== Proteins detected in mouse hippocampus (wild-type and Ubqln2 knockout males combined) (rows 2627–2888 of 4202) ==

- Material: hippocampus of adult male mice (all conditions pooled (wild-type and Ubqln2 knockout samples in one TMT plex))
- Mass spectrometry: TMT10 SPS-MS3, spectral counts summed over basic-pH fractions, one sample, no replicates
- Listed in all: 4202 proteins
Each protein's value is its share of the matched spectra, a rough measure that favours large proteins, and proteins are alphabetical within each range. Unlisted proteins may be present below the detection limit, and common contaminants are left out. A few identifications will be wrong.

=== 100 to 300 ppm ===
- Alanyl-tRNA editing protein Aarsd1 (Aarsd1) [Q3THG9]
- Long-chain-fatty-acid--CoA ligase 5 (Acsl5) [Q8JZR0]
- Aldehyde dehydrogenase family 3 member B1 (Aldh3b1) [Q80VQ0]
- Anaphase-promoting complex subunit 1 (Anapc1) [P53995]
- Ankyrin repeat and IBR domain-containing protein 1 (Ankib1) [Q6ZPS6]
- Ankyrin repeat and LEM domain-containing protein 2 (Ankle2) [Q6P1H6]
- Ankyrin repeat domain 34A (Ankrd34a) [B2RW11]
- Anillin (Anln) [Q8K298]
- Arfaptin-1 (Arfip1) [G5E8V9]
- Armadillo repeat-containing X-linked protein 3 (Armcx3) [Q8BHS6]
- Set1/Ash2 histone methyltransferase complex subunit ASH2 (Ash2l) [Q91X20]
- Atlastin-3 (Atl3) [Q91YH5]
- Lys-63-specific deubiquitinase BRCC36 (Brcc3) [P46737]
- Cell division cycle protein 16 homolog (Cdc16) [Q8R349]
- CDKN2A-interacting protein (Cdkn2aip) [Q8BI72]
- Anamorsin (Ciapin1) [Q8WTY4]
- CCR4-NOT transcription complex subunit 3 (Cnot3) [Q8K0V4]
- NADPH-dependent 3-demethoxyubiquinone 3-hydroxylase, mitochondrial (Coq7) [P97478]
- Complexin-3 (Cplx3) [Q8R1B5]
- Cytoplasmic tRNA 2-thiolation protein 2 (Ctu2) [Q3U308]
- Lanosterol 14-alpha demethylase (Cyp51a1) [Q8K0C4]
- DDB1- and CUL4-associated factor 11 (Dcaf11) [Q91VU6]
- GATOR1 complex protein DEPDC5 (Depdc5) [P61460]
- D-glutamate cyclase, mitochondrial (Dglucy) [Q8BH86]
- Putative ATP-dependent RNA helicase DHX57 (Dhx57) [Q6P5D3]
- Probable E3 ubiquitin-protein ligase DTX3 (Dtx3) [Q80V91]
- E3 ubiquitin-protein ligase DZIP3 (Dzip3) [Q7TPV2]
- Ectopic P granules protein 5 homolog (Epg5) [Q80TA9]
- Ethanolamine-phosphate phospho-lyase (Etnppl) [Q8BWU8]
- F-box only protein 22 (Fbxo22) [Q78JE5]
- UDP-glucose 4-epimerase (Gale) [Q8R059]
- Growth arrest-specific protein 7 (Gas7) [Q60780]
- ADP-ribosylation factor-binding protein GGA1 (Gga1) [Q8R0H9]
- Geranylgeranyl pyrophosphate synthase (Ggps1) [Q9WTN0]
- Guanine nucleotide-binding protein subunit alpha-11 (Gna11) [P21278]
- General transcription factor IIF subunit 1 (Gtf2f1) [Q3THK3]
- Hyaluronan and proteoglycan link protein 3 (Hapln3) [Q80WM5]
- Hematopoietic lineage cell-specific protein (Hcls1) [P49710]
- Very-long-chain 3-oxoacyl-CoA reductase (Hsd17b12) [O70503]
- Serine protease HTRA1 (Htra1) [Q9R118]
- Insulin receptor (Insr) [P15208]
- Integrator complex subunit 3 (Ints3) [Q7TPD0]
- KN motif and ankyrin repeat domain-containing protein 4 (Kank4) [Q6P9J5]
- BTB/POZ domain-containing protein KCTD3 (Kctd3) [Q8BFX3]
- KH domain-containing, RNA-binding, signal transduction-associated protein 2 (Khdrbs2) [Q9WU01]
- Kinesin-like protein KIFC2 (Kifc2) [O08672]
- La-related protein 7 (Larp7) [Q05CL8]
- Galectin-related protein (Lgalsl) [Q8VED9]
- Leucine-rich repeat LGI family member 3 (Lgi3) [Q8K406]
- E3 ubiquitin-protein ligase MIB2 (Mib2) [Q8R516]
- Transcriptional repressor NF-X1 (Nfx1) [B1AY10]
- Neuronal pentraxin-2 (Nptx2) [O70340]
- Neuropilin-1 (Nrp1) [P97333]
- tRNA N6-adenosine threonylcarbamoyltransferase (Osgep) [Q8BWU5]
- Peroxisomal N(1)-acetyl-spermine/spermidine oxidase (Paox) [Q8C0L6]
- Protocadherin gamma-C5 (Pcdhgc5) [Q91XW9]
- Sister chromatid cohesion protein PDS5 homolog B (Pds5b) [Q4VA53]
- Phosphopentomutase (Pgm2) [Q7TSV4]
- E3 ubiquitin-protein ligase Praja-2 (Pja2) [Q80U04]
- Serine/threonine-protein phosphatase 6 regulatory subunit 1 (Ppp6r1) [Q7TSI3]
- Phosphatidylinositol 3,4,5-trisphosphate 3-phosphatase and dual-specificity protein phosphatase PTEN (Pten) [O08586]
- Tyrosine-protein phosphatase non-receptor type 5 (Ptpn5) [P54830]
- Receptor-type tyrosine-protein phosphatase eta (Ptprj) [Q64455]
- Pyrroline-5-carboxylate reductase 2 (Pycr2) [Q922Q4]
- RNA-binding protein 15 (Rbm15) [Q0VBL3]
- RNA-binding protein 26 (Rbm26) [Q6NZN0]
- Raftlin (Rftn1) [Q6A0D4]
- Raftlin-2 (Rftn2) [Q8CHX7]
- RUN and FYVE domain-containing protein 2 (Rufy2) [Q8R4C2]
- Splicing factor, arginine/serine-rich 19 (Scaf1) [Q5U4C3]
- Small G protein signaling modulator 2 (SGSM2) [O43147]
- Zinc transporter ZIP10 (Slc39a10) [Q6P5F6]
- Zinc transporter ZIP6 (Slc39a6) [Q8C145]
- SLIT and NTRK-like protein 4 (Slitrk4) [Q810B8]
- Serine/threonine-protein kinase SMG1 (Smg1) [Q8BKX6]
- U1 small nuclear ribonucleoprotein 70 kDa (Snrnp70) [Q62376]
- Spermatogenesis-associated serine-rich protein 2 (Spats2) [Q8K1N4]
- Sprouty-related, EVH1 domain-containing protein 2 (Spred2) [Q924S7]
- Signal transducing adapter molecule 2 (Stam2) [O88811]
- Syntaxin-16 (Stx16) [Q8BVI5]
- Symplekin (Sympk) [Q80X82]
- Transmembrane 9 superfamily member 4 (Tm9sf4) [Q8BH24]
- Transmembrane and coiled-coil domains protein 1 (Tmcc1) [Q69ZZ6]
- Transformation/transcription domain-associated protein (Trrap) [Q80YV3]
- Tubulin--tyrosine ligase-like protein 12 (Ttll12) [Q3UDE2]
- E3 ubiquitin-protein ligase UBR2 (Ubr2) [Q6WKZ8]
- Ubiquitin carboxyl-terminal hydrolase 34 (Usp34) [Q6ZQ93]
- VPS9 domain-containing protein 1 (Vps9d1) [Q8C190]
- Actin-binding protein WASF2 (Wasf2) [Q8BH43]
- AN1-type zinc finger protein 5 (Zfand5) [O88878]
- Zinc finger MYND domain-containing protein 11 (Zmynd11) [Q8R5C8]
- E3 ubiquitin-protein ligase ZNF598 (Znf598) [Q80YR4]

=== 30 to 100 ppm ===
- Alpha-aminoadipic semialdehyde synthase, mitochondrial (Aass) [Q99K67]
- ABC-type organic anion transporter ABCA8B (Abca8b) [Q8K440]
- sn-1-specific diacylglycerol lipase ABHD11 (Abhd11) [Q8K4F5]
- Monoacylglycerol lipase ABHD6 (Abhd6) [Q8R2Y0]
- Acylphosphatase-2 (Acyp2) [P56375]
- Adenylate cyclase type 3 (Adcy3) [Q8VHH7]
- Alkyldihydroxyacetonephosphate synthase, peroxisomal (Agps) [Q8C0I1]
- Adenylate kinase 2, mitochondrial (Ak2) [Q9WTP6]
- Delta-aminolevulinic acid dehydratase (Alad) [P10518]
- Aminopeptidase N (Anpep) [P97449]
- MICOS complex subunit Mic27 (Apool) [Q78IK4]
- ADP-ribosylation factor GTPase-activating protein 3 (Arfgap3) [Q9D8S3]
- Rho guanine nucleotide exchange factor 10 (Arhgef10) [Q8C033]
- PRA1 family protein 3 (Arl6ip5) [Q8R5J9]
- Actin-related protein 2/3 complex subunit 1B (Arpc1b) [Q9WV32]
- ATP synthase F(0) complex subunit k, mitochondrial (Atp5mk) [Q78IK2]
- Tyrosine-protein kinase BAZ1B (Baz1b) [Q9Z277]
- B-cell lymphoma/leukemia 11B (Bcl11b) [Q99PV8]
- Beclin-1 (Becn1) [O88597]
- Bisphosphoglycerate mutase (Bpgm) [P15327]
- Bromodomain-containing protein 8 (Brd8) [Q8R3B7]
- Histone-arginine methyltransferase CARM1 (Carm1) [Q9WVG6]
- Probable cysteine--tRNA ligase, mitochondrial (Cars2) [Q8BYM8]
- Protein CASC3 (Casc3) [Q8K3W3]
- Coiled-coil domain-containing protein 127 (Ccdc127) [Q3TC33]
- Coiled-coil domain-containing protein 90B, mitochondrial (Ccdc90b) [Q8C3X2]
- Centrosomal protein of 41 kDa (Cep41) [Q99NF3]
- Cilia- and flagella-associated protein 36 (Cfap36) [Q8C6E0]
- Chitinase domain-containing protein 1 (Chid1) [Q922Q9]
- Charged multivesicular body protein 1a (Chmp1a) [Q921W0]
- Charged multivesicular body protein 3 (Chmp3) [Q9CQ10]
- Calsyntenin-2 (Clstn2) [Q9ER65]
- Cytochrome c oxidase assembly factor 7 (Coa7) [Q921H9]
- Conserved oligomeric Golgi complex subunit 6 (Cog6) [Q8R3I3]
- Cathepsin F (Ctsf) [Q9R013]
- Cytochrome P450 7B1 (Cyp7b1) [Q60991]
- DAZ-associated protein 1 (Dazap1) [Q9JII5]
- Acyl-CoA-binding protein (Dbi) [P31786]
- ATP-dependent RNA helicase DDX3X (Ddx3x) [Q62167]
- Dehydrogenase/reductase SDR family member 7 (Dhrs7) [Q9CXR1]
- DnaJ homolog subfamily B member 4 (Dnajb4) [Q9D832]
- DnaJ homolog subfamily B member 5 (Dnajb5) [O89114]
- Segment polarity protein dishevelled homolog DVL-1 (Dvl1) [P51141]
- Dynein light chain roadblock-type 1 (Dynlrb1) [P62627]
- Dynein light chain Tctex-type 3 (Dynlt3) [P56387]
- Enoyl-CoA delta isomerase 2 (Eci2) [Q9WUR2]
- Egl nine homolog 1 (Egln1) [Q91YE3]
- ELAV-like protein 1 (Elavl1) [P70372]
- ELAV-like protein 4 (Elavl4) [Q61701]
- ER membrane protein complex subunit 2 (Emc2) [Q9CRD2]
- Endonuclease domain-containing 1 protein (Endod1) [Q8C522]
- Alpha-endosulfine (Ensa) [P60840]
- Ermin (Ermn) [Q5EBJ4]
- Exosome complex component 10 (Exosc10) [P56960]
- Protein FAM114A2 (Fam114a2) [Q8VE88]
- FAST kinase domain-containing protein 2, mitochondrial (Fastkd2) [Q922E6]
- F-box/LRR-repeat protein 15 (Fbxl15) [Q91W61]
- Fructosamine-3-kinase (Fn3k) [Q9ER35]
- GRB2-associated-binding protein 1 (Gab1) [Q9QYY0]
- Galactokinase (Galk1) [Q9R0N0]
- 2-amino-3-ketobutyrate coenzyme A ligase, mitochondrial (Gcat) [O88986]
- Glutamate--cysteine ligase catalytic subunit (Gclc) [P97494]
- Glycine cleavage system H protein, mitochondrial (Gcsh) [Q91WK5]
- Guanine nucleotide-binding protein subunit beta-4 (Gnb4) [P29387]
- Protein GOLM2 (Golm2) [Q6P2L7]
- Protein C10 (Grcc10) [O35127]
- General transcription factor IIF subunit 2 (Gtf2f2) [Q8R0A0]
- Hydroxyacyl-coenzyme A dehydrogenase, mitochondrial (Hadh) [Q61425]
- Haloacid dehalogenase-like hydrolase domain-containing protein 2 (Hdhd2) [Q3UGR5]
- Heterogeneous nuclear ribonucleoprotein A/B (Hnrnpab) [Q99020]
- 11-beta-hydroxysteroid dehydrogenase 1 (Hsd11b1) [P50172]
- Estradiol 17-beta-dehydrogenase 11 (Hsd17b11) [Q9EQ06]
- Iron-responsive element-binding protein 2 (Ireb2) [Q811J3]
- Iron-sulfur cluster assembly 2 homolog, mitochondrial (Isca2) [Q9DCB8]
- Dyslexia-associated protein KIAA0319-like protein (Kiaa0319l) [Q8K135]
- Kelch-like protein 22 (Klhl22) [Q99JN2]
- La-related protein 6 (Larp6) [Q8BN59]
- G-protein coupled receptor-associated protein LMBRD2 (Lmbrd2) [Q8C561]
- Serine/threonine-protein kinase LMTK2 (Lmtk2) [Q3TYD6]
- Protein LZIC (Lzic) [Q8K3C3]
- Mitotic spindle assembly checkpoint protein MAD1 (Mad1l1) [Q9WTX8]
- Melanoma-associated antigen D1 (Maged1) [Q9QYH6]
- Mitogen-activated protein kinase kinase kinase 4 (Map3k4) [O08648]
- Mitogen-activated protein kinase kinase kinase kinase 5 (Map4k5) [Q8BPM2]
- Cell surface glycoprotein MUC18 (Mcam) [Q8R2Y2]
- Midasin (Mdn1) [A2ANY6]
- Mediator of RNA polymerase II transcription subunit 1 (Med1) [Q925J9]
- 7SK snRNA methylphosphate capping enzyme (Mepce) [Q8K3A9]
- Mannosyl-oligosaccharide glucosidase (Mogs) [Q80UM7]
- Large ribosomal subunit protein mL37 (Mrpl37) [Q921S7]
- Large ribosomal subunit protein mL45 (Mrpl45) [Q9D0Q7]
- Large ribosomal subunit protein bL9m (Mrpl9) [Q99N94]
- Small ribosomal subunit protein uS15m (Mrps15) [Q9DC71]
- Methionine-R-sulfoxide reductase B2, mitochondrial (Msrb2) [Q78J03]
- Protein misato homolog 1 (Msto1) [Q2YDW2]
- Cytochrome c oxidase subunit 2 (Mtco2) [P00405]
- Translation initiation factor IF-2, mitochondrial (Mtif2) [Q91YJ5]
- Metaxin-1 (Mtx1) [P47802]
- Nicotinate phosphoribosyltransferase (Naprt) [Q8CC86]
- Nuclear cap-binding protein subunit 2 (Ncbp2) [Q9CQ49]
- BOS complex subunit NCLN (Ncln) [Q8VCM8]
- NADH dehydrogenase [ubiquinone] iron-sulfur protein 6, mitochondrial (Ndufs6) [P52503]
- Serine/threonine-protein kinase Nek4 (Nek4) [Q9Z1J2]
- Deaminated glutathione amidase (Nit1) [Q8VDK1]
- Omega-amidase NIT2 (Nit2) [Q9JHW2]
- Nucleobindin-2 (Nucb2) [P81117]
- ADP-sugar pyrophosphatase (Nudt5) [Q9JKX6]
- ADP-ribose pyrophosphatase, mitochondrial (Nudt9) [Q8BVU5]
- Nuclear pore complex protein Nup50 (Nup50) [Q9JIH2]
- Nuclear pore complex protein Nup85 (Nup85) [Q8R480]
- Nuclear pore complex protein Nup88 (Nup88) [Q8CEC0]
- Opioid growth factor receptor (Ogfr) [Q99PG2]
- Optic atrophy 3 protein homolog (Opa3) [Q505D7]
- Protein kinase C and casein kinase II substrate protein 3 (Pacsin3) [Q99JB8]
- Protein PBDC1 (Pbdc1) [Q9D0B6]
- PDZ and LIM domain protein 4 (Pdlim4) [P70271]
- Pleckstrin homology-like domain family A member 3 (Phlda3) [Q9WV95]
- Pleckstrin homology domain-containing family O member 2 (Plekho2) [Q8K124]
- Amidophosphoribosyltransferase (Ppat) [Q8CIH9]
- Peptidyl-prolyl cis-trans isomerase F, mitochondrial (Ppif) [Q99KR7]
- Protein phosphatase 1 regulatory subunit 16A (Ppp1r16a) [Q923M0]
- Protein phosphatase 1 regulatory inhibitor subunit 16B (Ppp1r16b) [Q8VHQ3]
- Protein phosphatase inhibitor 2 (Ppp1r2) [Q9DCL8]
- Nuclear inhibitor of protein phosphatase 1 (Ppp1r8) [Q8R3G1]
- Parathymosin (Ptms) [Q9D0J8]
- Receptor-type tyrosine-protein phosphatase epsilon (Ptpre) [P49446]
- Ras-related protein Rab-1B (Rab1b) [Q9D1G1]
- Ran-specific GTPase-activating protein (Ranbp1) [P34022]
- Large ribosomal subunit protein uL13 (Rpl13a) [P19253]
- RNA 3'-terminal phosphate cyclase (RtcA) [Q9D7H3]
- Sphingosine 1-phosphate receptor 1 (S1pr1) [O08530]
- Secretogranin-3 (Scg3) [P47867]
- Septin-8 (Septin8) [Q8CHH9]
- Sphingosine-1-phosphate lyase 1 (Sgpl1) [Q8R0X7]
- SLAIN motif-containing protein 2 (Slain2) [Q8CI08]
- Mitochondrial carnitine/acylcarnitine carrier protein (Slc25a20) [Q9Z2Z6]
- Sodium/hydrogen exchanger 6 (Slc9a6) [A1L3P4]
- Sodium/hydrogen exchanger 7 (Slc9a7) [Q8BLV3]
- Smoothelin (Smtn) [Q921U8]
- SNF-related serine/threonine-protein kinase (Snrk) [Q8VDU5]
- Sorting nexin-16 (Snx16) [Q8C080]
- Protein spire homolog 1 (Spire1) [Q52KF3]
- Serine/threonine-protein kinase 32C (Stk32c) [Q8QZV4]
- Stonin-2 (Ston2) [Q8BZ60]
- Sulfite oxidase, mitochondrial (Suox) [Q8R086]
- Synaptoporin (Synpr) [Q8BGN8]
- Translational activator of cytochrome c oxidase 1 (Taco1) [Q8K0Z7]
- TBC1 domain family member 13 (Tbc1d13) [Q8R3D1]
- Tudor domain-containing protein 3 (Tdrd3) [Q91W18]
- Acyl-coenzyme A thioesterase THEM4 (Them4) [Q3UUI3]
- Threonine synthase-like 1 (Thnsl1) [Q8BH55]
- Thiamine-triphosphatase (Thtpa) [Q8JZL3]
- THUMP domain-containing protein 1 (Thumpd1) [Q99J36]
- Transmembrane protein 121B (Tmem121b) [Q99MX7]
- TOX high mobility group box family member 4 (Tox4) [Q8BU11]
- Tryptophan 5-hydroxylase 2 (Tph2) [Q8CGV2]
- Translationally-controlled tumor protein (Tpt1) [P63028]
- Trafficking protein particle complex subunit 4 (Trappc4) [Q9ES56]
- Telomerase RNA component interacting RNase (Trir) [Q9D735]
- Tetraspanin-2 (Tspan2) [Q922J6]
- U5 small nuclear ribonucleoprotein TSSC4 (Tssc4) [Q9JHE7]
- Thioredoxin reductase 2, mitochondrial (Txnrd2) [Q9JLT4]
- Ubiquitin-like modifier-activating enzyme 5 (Uba5) [Q8VE47]
- Ubiquitin-like protein 7 (Ubl7) [Q91W67]
- Ufm1-specific protease 2 (Ufsp2) [Q99K23]
- Netrin receptor UNC5A (Unc5a) [Q8K1S4]
- Ubiquitin carboxyl-terminal hydrolase 4 (Usp4) [P35123]
- Vacuolar protein sorting-associated protein 37B (Vps37b) [Q8R0J7]
- pre-mRNA 3' end processing protein WDR33 (Wdr33) [Q8K4P0]
- Zinc finger protein 330 (Znf330) [Q922H9]